Title: Glycine max LOC547892 – Napin-type 2S albumin 1 [Q9ZNZ4]

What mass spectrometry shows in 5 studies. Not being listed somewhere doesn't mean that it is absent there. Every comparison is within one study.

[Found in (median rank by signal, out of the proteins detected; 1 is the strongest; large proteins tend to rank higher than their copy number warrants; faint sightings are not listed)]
- alternative protein food: rank 31 of 4300 (1 study)
- tempeh (microbial community with Glycine max): rank 16 of 1100 (1 study)
- tofu: rank 24 of 1300 (1 study)
- miso (microbial community with Glycine max): rank 48 of 1200 (1 study)
- seed: rank 24 of 98 (1 study)
- soy milk: rank 91 of 160 (1 study)

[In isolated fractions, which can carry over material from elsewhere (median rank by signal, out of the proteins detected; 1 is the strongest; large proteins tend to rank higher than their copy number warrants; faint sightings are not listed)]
- seed, protein isolate: rank 21 of 220 (1 study)